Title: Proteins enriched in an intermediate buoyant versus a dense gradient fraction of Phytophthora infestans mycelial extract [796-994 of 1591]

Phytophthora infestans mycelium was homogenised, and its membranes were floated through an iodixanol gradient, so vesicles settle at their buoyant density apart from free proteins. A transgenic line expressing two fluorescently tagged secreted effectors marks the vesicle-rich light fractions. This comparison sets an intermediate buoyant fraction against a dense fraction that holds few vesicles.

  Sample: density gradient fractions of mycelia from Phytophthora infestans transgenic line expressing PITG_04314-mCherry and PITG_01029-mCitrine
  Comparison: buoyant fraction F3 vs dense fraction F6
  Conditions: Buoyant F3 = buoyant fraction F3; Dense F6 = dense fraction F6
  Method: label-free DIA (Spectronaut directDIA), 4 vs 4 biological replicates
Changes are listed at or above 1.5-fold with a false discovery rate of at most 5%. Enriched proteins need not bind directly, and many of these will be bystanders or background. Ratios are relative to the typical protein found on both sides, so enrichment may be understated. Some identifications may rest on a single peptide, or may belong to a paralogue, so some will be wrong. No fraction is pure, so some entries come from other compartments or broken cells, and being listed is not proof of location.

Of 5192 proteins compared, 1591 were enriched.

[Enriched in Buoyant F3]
{"gene_name": "PITG_08566", "protein_name": "conserved hypothetical protein", "fold": "11×", "replicates_agreeing": "4/4", "q": 0.003}
{"gene_name": "PITG_00238", "protein_name": "protein-L-isoaspartate(D-aspartate) O-methyltransferase, putative", "fold": "11×", "replicates_agreeing": "4/4", "q": 0.04}
{"gene_name": "PITG_16976", "protein_name": "conserved hypothetical protein", "fold": "11×", "replicates_agreeing": "3/3", "q": 0.005}
{"gene_name": "PITG_09722", "protein_name": "thioredoxin H-type", "fold": "11×", "replicates_agreeing": "4/4", "q": 0.0005}
{"gene_name": "PITG_16043", "protein_name": "conserved hypothetical protein", "fold": "11×", "replicates_agreeing": "4/4", "q": 0.004}
{"gene_name": "PITG_16736", "protein_name": "adenylosuccinate synthetase", "fold": "11×", "replicates_agreeing": "4/4", "q": "6e-05"}
{"gene_name": "PITG_03272", "protein_name": "conserved hypothetical protein", "fold": "11×", "replicates_agreeing": "4/4", "q": 0.009}
{"gene_name": "PITG_00314", "protein_name": "conserved hypothetical protein", "fold": "11×", "replicates_agreeing": "4/4", "q": 0.0001}
{"gene_name": "PITG_13128", "protein_name": "7-dehydrocholesterol reductase", "fold": "11×", "replicates_agreeing": "4/4", "q": 0.0003}
{"gene_name": "PITG_08487", "protein_name": "conserved hypothetical protein", "fold": "11×", "replicates_agreeing": "4/4", "q": 0.008}
{"gene_name": "PITG_06664", "protein_name": "conserved hypothetical protein", "fold": "11×", "replicates_agreeing": "4/4", "q": 0.0005}
{"gene_name": "PITG_06357", "protein_name": "transmembrane protein, putative", "fold": "11×", "replicates_agreeing": "4/4", "q": 0.003}
{"gene_name": "PITG_00564", "protein_name": "conserved hypothetical protein", "fold": "11×", "replicates_agreeing": "4/4", "q": 0.0009}
{"gene_name": "PITG_13847", "protein_name": "secreted RxLR effector peptide protein, putative", "fold": "11×", "replicates_agreeing": "4/4", "q": 0.002}
{"gene_name": "PITG_08184", "protein_name": "phosphatidylinositide phosphatase SAC1-like protein", "fold": "11×", "replicates_agreeing": "4/4", "q": 0.0003}
{"gene_name": "PITG_13809", "protein_name": "Rab18 family GTPase, putative", "fold": "11×", "replicates_agreeing": "4/4", "q": "5e-05"}
{"gene_name": "PITG_13833", "protein_name": "conserved hypothetical protein", "fold": "11×", "replicates_agreeing": "4/4", "q": 0.002}
{"gene_name": "PITG_13768", "protein_name": "acyl-CoA-binding domain-containing protein, putative", "fold": "11×", "replicates_agreeing": "4/4", "q": 0.0003}
{"gene_name": "PITG_02265", "protein_name": "conserved hypothetical protein", "fold": "11×", "replicates_agreeing": "4/4", "q": 0.004}
{"gene_name": "PITG_14981", "protein_name": "conserved hypothetical protein", "fold": "11×", "replicates_agreeing": "4/4", "q": 0.004}
{"gene_name": "PITG_03094", "protein_name": "conserved hypothetical protein", "fold": "11×", "replicates_agreeing": "4/4", "q": 0.0008}
{"gene_name": "PITG_00725", "protein_name": "N-acetylglucosamine-1-phosphotransferase subunits alpha/beta, putative", "fold": "11×", "replicates_agreeing": "4/4", "q": 0.01}
{"gene_name": "PITG_03295", "protein_name": "copper-transporting ATPase, putative", "fold": "11×", "replicates_agreeing": "4/4", "q": 0.0003}
{"gene_name": "PITG_14989", "protein_name": "conserved hypothetical protein", "fold": "11×", "replicates_agreeing": "3/3", "q": 0.009}
{"gene_name": "PITG_11474", "protein_name": "conserved hypothetical protein", "fold": "11×", "replicates_agreeing": "4/4", "q": 0.0001}
{"gene_name": "PITG_14013", "protein_name": "cytochrome P450, putative", "fold": "11×", "replicates_agreeing": "4/4", "q": 0.001}
{"gene_name": "PITG_19247", "protein_name": "atlastin-like protein", "fold": "11×", "replicates_agreeing": "3/3", "q": 0.005}
{"gene_name": "PITG_08744", "protein_name": "long-chain-fatty-acid-CoA ligase", "fold": "11×", "replicates_agreeing": "4/4", "q": "4e-05"}
{"gene_name": "PITG_11605", "protein_name": "aldehyde dehydrogenase, putative", "fold": "11×", "replicates_agreeing": "4/4", "q": 0.0006}
{"gene_name": "PITG_16479", "protein_name": "putative alpha mannosyltransferase", "fold": "11×", "replicates_agreeing": "4/4", "q": 0.0007}
{"gene_name": "PITG_04333", "protein_name": "3-oxo-5-alpha-steroid 4-dehydrogenase, putative", "fold": "11×", "replicates_agreeing": "4/4", "q": 0.0006}
{"gene_name": "PITG_14173", "protein_name": "endo-1,3(4)-beta-glucanase, putative", "fold": "11×", "replicates_agreeing": "4/4", "q": 0.0001}
{"gene_name": "PITG_10145", "protein_name": "conserved hypothetical protein", "fold": "11×", "replicates_agreeing": "4/4", "q": 0.0005}
{"gene_name": "PITG_01604", "protein_name": "serine palmitoyltransferase, putative", "fold": "11×", "replicates_agreeing": "4/4", "q": 0.0002}
{"gene_name": "PITG_13729", "protein_name": "conserved hypothetical protein", "fold": "11×", "replicates_agreeing": "4/4", "q": 0.03}
{"gene_name": "PITG_03411", "protein_name": "lysosomal beta glucosidase, putative", "fold": "11×", "replicates_agreeing": "4/4", "q": 0.008}
{"gene_name": "PITG_02729", "protein_name": "chromodomain protein, putative", "fold": "11×", "replicates_agreeing": "4/4", "q": 0.03}
{"gene_name": "PITG_17716", "protein_name": "voltage-dependent anion-selective channel protein, putative", "fold": "11×", "replicates_agreeing": "4/4", "q": 0.0002}
{"gene_name": "PITG_06554", "protein_name": "cytochrome P450, putative", "fold": "11×", "replicates_agreeing": "4/4", "q": 0.001}
{"gene_name": "PITG_03339", "protein_name": "conserved hypothetical protein", "fold": "11×", "replicates_agreeing": "4/4", "q": 0.002}
{"gene_name": "PITG_13919", "protein_name": "conserved hypothetical protein", "fold": "11×", "replicates_agreeing": "3/3", "q": 0.02}
{"gene_name": "PITG_04726", "protein_name": "mitochondrial-processing peptidase subunit alpha, putative", "fold": "11×", "replicates_agreeing": "4/4", "q": 0.0001}
{"gene_name": "PITG_17244", "protein_name": "zinc finger CDGSH domain-containing protein 1", "fold": "11×", "replicates_agreeing": "4/4", "q": 0.002}
{"gene_name": "PITG_11450", "protein_name": "conserved hypothetical protein", "fold": "11×", "replicates_agreeing": "4/4", "q": 0.002}
{"gene_name": "PITG_00997", "protein_name": "conserved hypothetical protein", "fold": "11×", "replicates_agreeing": "4/4", "q": 0.0007}
{"gene_name": "PITG_15688", "protein_name": "conserved hypothetical protein", "fold": "11×", "replicates_agreeing": "4/4", "q": 0.006}
{"gene_name": "PITG_09169", "protein_name": "protease inhibitor EpiC1", "fold": "11×", "replicates_agreeing": "3/3", "q": 0.004}
{"gene_name": "PITG_02467", "protein_name": "translocation protein SEC63", "fold": "11×", "replicates_agreeing": "4/4", "q": 0.0003}
{"gene_name": "PITG_03119", "protein_name": "conserved hypothetical protein", "fold": "11×", "replicates_agreeing": "4/4", "q": 0.001}
{"gene_name": "PITG_00756", "protein_name": "carboxypeptidase, putative", "fold": "10×", "replicates_agreeing": "4/4", "q": 0.02}
{"gene_name": "PITG_11152", "protein_name": "conserved hypothetical protein", "fold": "10×", "replicates_agreeing": "4/4", "q": 0.0004}
{"gene_name": "PITG_02842", "protein_name": "CDP-alcohol phosphatidyltransferase, putative", "fold": "10×", "replicates_agreeing": "4/4", "q": 0.02}
{"gene_name": "PITG_11019", "protein_name": "conserved hypothetical protein", "fold": "10×", "replicates_agreeing": "4/4", "q": 0.002}
{"gene_name": "PITG_08827", "protein_name": "VAC14 family protein", "fold": "10×", "replicates_agreeing": "4/4", "q": 0.01}
{"gene_name": "PITG_11451", "protein_name": "conserved hypothetical protein", "fold": "10×", "replicates_agreeing": "4/4", "q": 0.0002}
{"gene_name": "PITG_05583", "protein_name": "glutathione S-transferase, putative", "fold": "10×", "replicates_agreeing": "4/4", "q": 0.0002}
{"gene_name": "PITG_03200", "protein_name": "conserved hypothetical protein", "fold": "10×", "replicates_agreeing": "4/4", "q": 0.0001}
{"gene_name": "PITG_15891", "protein_name": "palmitoyltransferase, putative", "fold": "10×", "replicates_agreeing": "4/4", "q": 0.002}
{"gene_name": "PITG_00565", "protein_name": "conserved hypothetical protein", "fold": "10×", "replicates_agreeing": "4/4", "q": 0.001}
{"gene_name": "PITG_11999", "protein_name": "conserved hypothetical protein", "fold": "10×", "replicates_agreeing": "4/4", "q": 0.008}
{"gene_name": "PITG_11603", "protein_name": "peptidyl-prolyl cis-trans isomerase CYP19-4 precursor", "fold": "10×", "replicates_agreeing": "4/4", "q": 0.0002}
{"gene_name": "PITG_21328", "protein_name": "hypothetical protein", "fold": "10×", "replicates_agreeing": "4/4", "q": 0.006}
{"gene_name": "PITG_17384", "protein_name": "conserved hypothetical protein", "fold": "10×", "replicates_agreeing": "4/4", "q": 0.0003}
{"gene_name": "PITG_15687", "protein_name": "conserved hypothetical protein", "fold": "10×", "replicates_agreeing": "4/4", "q": 0.01}
{"gene_name": "PITG_09015", "protein_name": "NADH ubiquinone oxidoreductase, putative", "fold": "10×", "replicates_agreeing": "4/4", "q": 0.002}
{"gene_name": "PITG_02305", "protein_name": "conserved hypothetical protein", "fold": "10×", "replicates_agreeing": "4/4", "q": 0.0002}
{"gene_name": "PITG_00069", "protein_name": "conserved hypothetical protein", "fold": "10×", "replicates_agreeing": "4/4", "q": 0.0008}
{"gene_name": "PITG_02260", "protein_name": "C2 domain-containing protein, putative", "fold": "10×", "replicates_agreeing": "4/4", "q": 0.0003}
{"gene_name": "PITG_06003", "protein_name": "conserved hypothetical protein", "fold": "10×", "replicates_agreeing": "4/4", "q": 0.0006}
{"gene_name": "PITG_12574", "protein_name": "Rab2 family GTPase, putative", "fold": "10×", "replicates_agreeing": "4/4", "q": 0.001}
{"gene_name": "PITG_01070", "protein_name": "conserved hypothetical protein", "fold": "10×", "replicates_agreeing": "4/4", "q": 0.001}
{"gene_name": "PITG_12533", "protein_name": "hypothetical protein", "fold": "10×", "replicates_agreeing": "4/4", "q": 0.05}
{"gene_name": "PITG_14455", "protein_name": "Cation Diffusion Facilitator (CDF) Family", "fold": "10×", "replicates_agreeing": "4/4", "q": 0.02}
{"gene_name": "PITG_12517", "protein_name": "CAAX prenyl protease 1", "fold": "10×", "replicates_agreeing": "4/4", "q": 0.0004}
{"gene_name": "PITG_11126", "protein_name": "conserved hypothetical protein", "fold": "10×", "replicates_agreeing": "4/4", "q": 0.003}
{"gene_name": "PITG_16317", "protein_name": "regulator of microtubule dynamics protein, putative", "fold": "10×", "replicates_agreeing": "4/4", "q": 0.006}
{"gene_name": "PITG_04691", "protein_name": "pyridine nucleotide-disulphide oxidoreductase, putative", "fold": "10×", "replicates_agreeing": "4/4", "q": 0.0005}
{"gene_name": "PITG_06381", "protein_name": "hypothetical protein", "fold": "10×", "replicates_agreeing": "4/4", "q": 0.0003}
{"gene_name": "PITG_10031", "protein_name": "lysosomal alpha-mannosidase, putative", "fold": "10×", "replicates_agreeing": "4/4", "q": 0.0002}
{"gene_name": "PITG_17596", "protein_name": "conserved hypothetical protein", "fold": "10×", "replicates_agreeing": "4/4", "q": 0.007}
{"gene_name": "PITG_02347", "protein_name": "conserved hypothetical protein", "fold": "10×", "replicates_agreeing": "4/4", "q": "9e-05"}
{"gene_name": "PITG_06662", "protein_name": "conserved hypothetical protein", "fold": "10×", "replicates_agreeing": "4/4", "q": 0.0006}
{"gene_name": "PITG_21378", "protein_name": "protein disulfide-isomerase, putative", "fold": "10×", "replicates_agreeing": "4/4", "q": 0.0001}
{"gene_name": "PITG_01791", "protein_name": "protein disulfide-isomerase, putative", "fold": "10×", "replicates_agreeing": "4/4", "q": 0.0001}
{"gene_name": "PITG_01395", "protein_name": "glycoside hydrolase, putative", "fold": "9.9×", "replicates_agreeing": "4/4", "q": 0.004}
{"gene_name": "PITG_14765", "protein_name": "GPI ethanolamine phosphate transferase, putative", "fold": "9.9×", "replicates_agreeing": "4/4", "q": 0.0008}
{"gene_name": "PITG_06719", "protein_name": "glycerol-3-phosphate dehydrogenase, mitochondrial precursor", "fold": "9.9×", "replicates_agreeing": "4/4", "q": "5e-05"}
{"gene_name": "PITG_03392", "protein_name": "Rab1 family GTPase (PiYpt1)", "fold": "9.9×", "replicates_agreeing": "4/4", "q": 0.0005}
{"gene_name": "PITG_00527", "protein_name": "luminal-binding protein 3 precursor", "fold": "9.9×", "replicates_agreeing": "4/4", "q": 0.0002}
{"gene_name": "PITG_19964", "protein_name": "conserved hypothetical protein", "fold": "9.9×", "replicates_agreeing": "4/4", "q": 0.03}
{"gene_name": "PITG_20211", "protein_name": "phosphatidylinositol N-acetylglucosaminyltransferase subunit C, putative", "fold": "9.9×", "replicates_agreeing": "4/4", "q": 0.002}
{"gene_name": "PITG_17133", "protein_name": "6,7-dimethyl-8-ribityllumazine synthase", "fold": "9.9×", "replicates_agreeing": "4/4", "q": "5e-05"}
{"gene_name": "PITG_18024", "protein_name": "conserved hypothetical protein", "fold": "9.8×", "replicates_agreeing": "3/3", "q": 0.003}
{"gene_name": "PITG_09451", "protein_name": "conserved hypothetical protein", "fold": "9.8×", "replicates_agreeing": "4/4", "q": 0.01}
{"gene_name": "PITG_03074", "protein_name": "diacylglycerol acyltransferase, putative", "fold": "9.8×", "replicates_agreeing": "3/3", "q": 0.007}
{"gene_name": "PITG_18053", "protein_name": "dolichyl-diphosphooligosaccharide-protein glycosyltransferase subunit", "fold": "9.8×", "replicates_agreeing": "4/4", "q": 0.0002}
{"gene_name": "PITG_00309", "protein_name": "conserved hypothetical protein", "fold": "9.8×", "replicates_agreeing": "2/2", "q": 0.007}
{"gene_name": "PITG_02545", "protein_name": "pectinesterase, putative", "fold": "9.8×", "replicates_agreeing": "4/4", "q": 0.0008}
{"gene_name": "PITG_01960", "protein_name": "conserved hypothetical protein", "fold": "9.8×", "replicates_agreeing": "4/4", "q": 0.0002}
{"gene_name": "PITG_03694", "protein_name": "disulfide-isomerase, putative", "fold": "9.7×", "replicates_agreeing": "4/4", "q": 0.0003}
{"gene_name": "PITG_02515", "protein_name": "LETM1 and EF-hand domain-containing protein 1, putative", "fold": "9.7×", "replicates_agreeing": "4/4", "q": "5e-05"}
{"gene_name": "PITG_06710", "protein_name": "conserved hypothetical protein", "fold": "9.7×", "replicates_agreeing": "4/4", "q": 0.003}
{"gene_name": "PITG_10461", "protein_name": "conserved hypothetical protein", "fold": "9.7×", "replicates_agreeing": "4/4", "q": 0.001}
{"gene_name": "PITG_19168", "protein_name": "conserved hypothetical protein", "fold": "9.7×", "replicates_agreeing": "4/4", "q": 0.0002}
{"gene_name": "PITG_10972", "protein_name": "thioredoxin-like protein", "fold": "9.7×", "replicates_agreeing": "4/4", "q": 0.0001}
{"gene_name": "PITG_13392", "protein_name": "conserved hypothetical protein", "fold": "9.7×", "replicates_agreeing": "4/4", "q": 0.003}
{"gene_name": "PITG_06227", "protein_name": "carbohydrate-binding protein, putative", "fold": "9.7×", "replicates_agreeing": "3/3", "q": 0.005}
{"gene_name": "PITG_14583", "protein_name": "conserved hypothetical protein", "fold": "9.7×", "replicates_agreeing": "4/4", "q": 0.008}
{"gene_name": "PITG_02684", "protein_name": "peptidyl-tRNA hydrolase, putative", "fold": "9.6×", "replicates_agreeing": "4/4", "q": 0.0003}
{"gene_name": "PITG_11729", "protein_name": "conserved hypothetical protein", "fold": "9.6×", "replicates_agreeing": "4/4", "q": 0.001}
{"gene_name": "PITG_14175", "protein_name": "conserved hypothetical protein", "fold": "9.6×", "replicates_agreeing": "4/4", "q": "9e-05"}
{"gene_name": "PITG_02483", "protein_name": "3-ketodihydrosphingosine reductase, putative", "fold": "9.6×", "replicates_agreeing": "4/4", "q": 0.0006}
{"gene_name": "PITG_03263", "protein_name": "conserved hypothetical protein", "fold": "9.6×", "replicates_agreeing": "4/4", "q": 0.002}
{"gene_name": "PITG_23204", "protein_name": "ubiquitin-activating enzyme (E1), putative", "fold": "9.6×", "replicates_agreeing": "4/4", "q": 0.0008}
{"gene_name": "PITG_07011", "protein_name": "conserved hypothetical protein", "fold": "9.6×", "replicates_agreeing": "4/4", "q": 0.0004}
{"gene_name": "PITG_18107", "protein_name": "Der1-like family, putative", "fold": "9.5×", "replicates_agreeing": "4/4", "q": 0.0006}
{"gene_name": "PITG_18473", "protein_name": "3-phosphoinositide-dependent protein kinase, putative", "fold": "9.5×", "replicates_agreeing": "4/4", "q": 0.0003}
{"gene_name": "PITG_11459", "protein_name": "conserved hypothetical protein", "fold": "9.5×", "replicates_agreeing": "4/4", "q": 0.002}
{"gene_name": "PITG_09282", "protein_name": "calcium-transporting ATPase 1, endoplasmic reticulum-type, putative", "fold": "9.5×", "replicates_agreeing": "4/4", "q": 0.001}
{"gene_name": "PITG_16546", "protein_name": "conserved hypothetical protein", "fold": "9.5×", "replicates_agreeing": "4/4", "q": 0.0007}
{"gene_name": "PITG_05637", "protein_name": "S-adenosylmethionine mitochondrial carrier protein, putative", "fold": "9.5×", "replicates_agreeing": "4/4", "q": 0.002}
{"gene_name": "PITG_00048", "protein_name": "conserved hypothetical protein", "fold": "9.4×", "replicates_agreeing": "4/4", "q": 0.0009}
{"gene_name": "PITG_13842", "protein_name": "conserved hypothetical protein", "fold": "9.4×", "replicates_agreeing": "4/4", "q": 0.002}
{"gene_name": "PITG_17023", "protein_name": "phosphoglycerate/bisphosphoglycerate mutase", "fold": "9.4×", "replicates_agreeing": "4/4", "q": 0.005}
{"gene_name": "PITG_03476", "protein_name": "conserved hypothetical protein", "fold": "9.4×", "replicates_agreeing": "4/4", "q": 0.003}
{"gene_name": "PITG_14833", "protein_name": "conserved hypothetical protein", "fold": "9.4×", "replicates_agreeing": "4/4", "q": 0.005}
{"gene_name": "PITG_09870", "protein_name": "metalloprotease family M13, putative", "fold": "9.4×", "replicates_agreeing": "4/4", "q": 0.0003}
{"gene_name": "PITG_12148", "protein_name": "conserved hypothetical protein", "fold": "9.4×", "replicates_agreeing": "4/4", "q": 0.002}
{"gene_name": "PITG_06657", "protein_name": "thioredoxin-like protein", "fold": "9.3×", "replicates_agreeing": "4/4", "q": 0.0002}
{"gene_name": "PITG_12343", "protein_name": "conserved hypothetical protein", "fold": "9.3×", "replicates_agreeing": "4/4", "q": 0.0001}
{"gene_name": "PITG_10862", "protein_name": "cytochrome c oxidase assembly protein COX11, mitochondrial precursor", "fold": "9.3×", "replicates_agreeing": "4/4", "q": 0.0006}
{"gene_name": "PITG_04715", "protein_name": "pantothenate kinase, putative", "fold": "9.3×", "replicates_agreeing": "4/4", "q": 0.003}
{"gene_name": "PITG_12833", "protein_name": "conserved hypothetical protein", "fold": "9.3×", "replicates_agreeing": "4/4", "q": "7e-05"}
{"gene_name": "PITG_13722", "protein_name": "conserved hypothetical protein", "fold": "9.3×", "replicates_agreeing": "4/4", "q": 0.0009}
{"gene_name": "PITG_01285", "protein_name": "transmembrane protein, putative", "fold": "9.2×", "replicates_agreeing": "3/3", "q": 0.006}
{"gene_name": "PITG_11650", "protein_name": "conserved hypothetical protein", "fold": "9.2×", "replicates_agreeing": "4/4", "q": 0.001}
{"gene_name": "PITG_14808", "protein_name": "ferrochelatase, mitochondrial precursor", "fold": "9.2×", "replicates_agreeing": "4/4", "q": 0.003}
{"gene_name": "PITG_17035", "protein_name": "conserved hypothetical protein", "fold": "9.2×", "replicates_agreeing": "4/4", "q": 0.0004}
{"gene_name": "PITG_07699", "protein_name": "cytochrome P450, putative", "fold": "9.2×", "replicates_agreeing": "4/4", "q": 0.01}
{"gene_name": "PITG_09512", "protein_name": "prohibitin-2", "fold": "9.1×", "replicates_agreeing": "4/4", "q": 0.0009}
{"gene_name": "PITG_07200", "protein_name": "conserved hypothetical protein", "fold": "9.1×", "replicates_agreeing": "4/4", "q": 0.008}
{"gene_name": "PITG_22764", "protein_name": "cysteine synthase, putative", "fold": "9.1×", "replicates_agreeing": "4/4", "q": 0.003}
{"gene_name": "PITG_12834", "protein_name": "conserved hypothetical protein", "fold": "9.1×", "replicates_agreeing": "4/4", "q": 0.004}
{"gene_name": "PITG_03853", "protein_name": "conserved hypothetical protein", "fold": "9.1×", "replicates_agreeing": "4/4", "q": 0.009}
{"gene_name": "PITG_14910", "protein_name": "conserved hypothetical protein", "fold": "9.1×", "replicates_agreeing": "4/4", "q": 0.0002}
{"gene_name": "PITG_15961", "protein_name": "conserved hypothetical protein", "fold": "9.1×", "replicates_agreeing": "3/3", "q": 0.01}
{"gene_name": "PITG_04067", "protein_name": "conserved hypothetical protein", "fold": "9.1×", "replicates_agreeing": "4/4", "q": 0.007}
{"gene_name": "PITG_14592", "protein_name": "hypothetical protein", "fold": "9×", "replicates_agreeing": "4/4", "q": 0.006}
{"gene_name": "PITG_10142", "protein_name": "conserved hypothetical protein", "fold": "9×", "replicates_agreeing": "4/4", "q": 0.004}
{"gene_name": "PITG_01627", "protein_name": "alcohol dehydrogenase, putative", "fold": "9×", "replicates_agreeing": "4/4", "q": 0.001}
{"gene_name": "PITG_11452", "protein_name": "conserved hypothetical protein", "fold": "9×", "replicates_agreeing": "4/4", "q": 0.02}
{"gene_name": "PITG_02491", "protein_name": "conserved hypothetical protein", "fold": "9×", "replicates_agreeing": "4/4", "q": 0.03}
{"gene_name": "PITG_00954", "protein_name": "conserved hypothetical protein", "fold": "9×", "replicates_agreeing": "4/4", "q": 0.002}
{"gene_name": "PITG_02177", "protein_name": "metalloprotease family M48X, putative", "fold": "9×", "replicates_agreeing": "4/4", "q": 0.02}
{"gene_name": "PITG_12677", "protein_name": "conserved hypothetical protein", "fold": "8.9×", "replicates_agreeing": "4/4", "q": 0.001}
{"gene_name": "PITG_02555", "protein_name": "conserved hypothetical protein", "fold": "8.9×", "replicates_agreeing": "4/4", "q": 0.0002}
{"gene_name": "PITG_02489", "protein_name": "conserved hypothetical protein", "fold": "8.9×", "replicates_agreeing": "4/4", "q": 0.001}
{"gene_name": "PITG_03342", "protein_name": "sorting and assembly machinery component 50", "fold": "8.9×", "replicates_agreeing": "4/4", "q": 0.0003}
{"gene_name": "PITG_06611", "protein_name": "vacuolar amino acid transporter, putative", "fold": "8.9×", "replicates_agreeing": "4/4", "q": 0.03}
{"gene_name": "PITG_02273", "protein_name": "conserved hypothetical protein", "fold": "8.8×", "replicates_agreeing": "4/4", "q": 0.008}
{"gene_name": "PITG_20775", "protein_name": "adenylate kinase, putative", "fold": "8.8×", "replicates_agreeing": "4/4", "q": 0.0002}
{"gene_name": "PITG_01314", "protein_name": "ubiquitin-specific protease, putative", "fold": "8.8×", "replicates_agreeing": "4/4", "q": 0.005}
{"gene_name": "PITG_16294", "protein_name": "secreted RxLR effector peptide protein, putative", "fold": "8.8×", "replicates_agreeing": "4/4", "q": 0.05}
{"gene_name": "PITG_18167", "protein_name": "conserved hypothetical protein", "fold": "8.8×", "replicates_agreeing": "4/4", "q": 0.02}
{"gene_name": "PITG_10006", "protein_name": "conserved hypothetical protein", "fold": "8.8×", "replicates_agreeing": "4/4", "q": 0.004}
{"gene_name": "PITG_02277", "protein_name": "cyclopropane-fatty-acyl-phospholipid synthase", "fold": "8.8×", "replicates_agreeing": "4/4", "q": 0.0004}
{"gene_name": "PITG_01930", "protein_name": "conserved hypothetical protein", "fold": "8.7×", "replicates_agreeing": "3/3", "q": 0.006}
{"gene_name": "PITG_08751", "protein_name": "protein phosphatase 2C, putative", "fold": "8.7×", "replicates_agreeing": "4/4", "q": 0.001}
{"gene_name": "PITG_12241", "protein_name": "conserved hypothetical protein", "fold": "8.7×", "replicates_agreeing": "4/4", "q": 0.01}
{"gene_name": "PITG_21458", "protein_name": "conserved hypothetical protein", "fold": "8.7×", "replicates_agreeing": "4/4", "q": 0.006}
{"gene_name": "PITG_15358", "protein_name": "calreticulin precursor", "fold": "8.7×", "replicates_agreeing": "4/4", "q": 0.0002}
{"gene_name": "PITG_01748", "protein_name": "mitochondrial inner membrane protein OXA1", "fold": "8.7×", "replicates_agreeing": "4/4", "q": 0.02}
{"gene_name": "PITG_14863", "protein_name": "NADH-ubiquinone oxidoreductase, putative", "fold": "8.7×", "replicates_agreeing": "4/4", "q": 0.0008}
{"gene_name": "PITG_09419", "protein_name": "gamma-soluble NSF attachment protein, putative", "fold": "8.7×", "replicates_agreeing": "4/4", "q": 0.008}
{"gene_name": "PITG_11573", "protein_name": "serine protease family S33, putative", "fold": "8.7×", "replicates_agreeing": "4/4", "q": 0.008}
{"gene_name": "PITG_20035", "protein_name": "conserved hypothetical protein", "fold": "8.7×", "replicates_agreeing": "3/3", "q": 0.03}
{"gene_name": "PITG_19123", "protein_name": "conserved hypothetical protein", "fold": "8.7×", "replicates_agreeing": "4/4", "q": 0.008}
{"gene_name": "PITG_02127", "protein_name": "conserved hypothetical protein", "fold": "8.7×", "replicates_agreeing": "4/4", "q": 0.03}
{"gene_name": "PITG_08565", "protein_name": "conserved hypothetical protein", "fold": "8.6×", "replicates_agreeing": "4/4", "q": 0.0001}
{"gene_name": "PITG_07860", "protein_name": "NADH ubiquinone oxidoreductase subunit, putative", "fold": "8.6×", "replicates_agreeing": "4/4", "q": 0.0001}
{"gene_name": "PITG_09440", "protein_name": "conserved hypothetical protein", "fold": "8.6×", "replicates_agreeing": "4/4", "q": 0.0006}
{"gene_name": "PITG_08195", "protein_name": "conserved hypothetical protein", "fold": "8.6×", "replicates_agreeing": "4/4", "q": 0.002}
{"gene_name": "PITG_17490", "protein_name": "Mitochondrial Carrier (MC) Family", "fold": "8.6×", "replicates_agreeing": "4/4", "q": 0.002}
{"gene_name": "PITG_03148", "protein_name": "Rab7 family GTPase, putative", "fold": "8.6×", "replicates_agreeing": "4/4", "q": 0.0002}
{"gene_name": "PITG_09585", "protein_name": "secreted RxLR effector peptide protein, putative", "fold": "8.6×", "replicates_agreeing": "4/4", "q": 0.001}
{"gene_name": "PITG_12181", "protein_name": "GPI transamidase component, putative", "fold": "8.6×", "replicates_agreeing": "4/4", "q": 0.002}
{"gene_name": "PITG_17982", "protein_name": "conserved hypothetical protein", "fold": "8.6×", "replicates_agreeing": "4/4", "q": 0.004}
{"gene_name": "PITG_14641", "protein_name": "glutathione peroxidase, putative", "fold": "8.5×", "replicates_agreeing": "4/4", "q": 0.0003}
{"gene_name": "PITG_05672", "protein_name": "conserved hypothetical protein", "fold": "8.5×", "replicates_agreeing": "4/4", "q": 0.0003}
{"gene_name": "PITG_11023", "protein_name": "conserved hypothetical protein", "fold": "8.5×", "replicates_agreeing": "4/4", "q": 0.004}
{"gene_name": "PITG_03841", "protein_name": "endomembrane protein 70-like protein, putative", "fold": "8.5×", "replicates_agreeing": "4/4", "q": 0.02}
{"gene_name": "PITG_08131", "protein_name": "oxidoreductase htatip2-like protein", "fold": "8.5×", "replicates_agreeing": "4/4", "q": 0.0002}
{"gene_name": "PITG_03002", "protein_name": "patatin-like phospholipase, putative", "fold": "8.5×", "replicates_agreeing": "4/4", "q": 0.02}
{"gene_name": "PITG_02696", "protein_name": "vacuolar protein sorting-associated protein, putative", "fold": "8.5×", "replicates_agreeing": "4/4", "q": 0.0009}
{"gene_name": "PITG_19557", "protein_name": "putative dolichyl-diphosphooligosaccharide-protein glycosyltransferase 48kD subunit", "fold": "8.5×", "replicates_agreeing": "4/4", "q": 0.0005}
{"gene_name": "PITG_18306", "protein_name": "conserved hypothetical protein", "fold": "8.5×", "replicates_agreeing": "4/4", "q": 0.002}
{"gene_name": "PITG_20675", "protein_name": "conserved hypothetical protein", "fold": "8.5×", "replicates_agreeing": "3/3", "q": 0.01}
{"gene_name": "PITG_07868", "protein_name": "conserved hypothetical protein", "fold": "8.5×", "replicates_agreeing": "4/4", "q": 0.008}
{"gene_name": "PITG_06430", "protein_name": "conserved hypothetical protein", "fold": "8.4×", "replicates_agreeing": "4/4", "q": 0.0003}